Title: Fragile X mental retardation syndrome-related protein 2 (I79_002741) in Cricetulus griseus

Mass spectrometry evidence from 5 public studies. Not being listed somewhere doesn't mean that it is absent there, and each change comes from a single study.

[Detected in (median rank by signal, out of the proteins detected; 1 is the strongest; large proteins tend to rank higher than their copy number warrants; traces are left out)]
- V79 cells	no. 610 of 2200 (1 study)
- CHO-K1 cells	no. 1000 of 4400 (3 studies, 750 to 1700)
- CHO-K1GS cells	no. 1700 of 4700 (1 study)

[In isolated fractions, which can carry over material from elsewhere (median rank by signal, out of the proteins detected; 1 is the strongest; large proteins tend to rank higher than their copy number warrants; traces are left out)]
- CHO cells, subcellular fractions pooled	no. 630 of 4600 (1 study)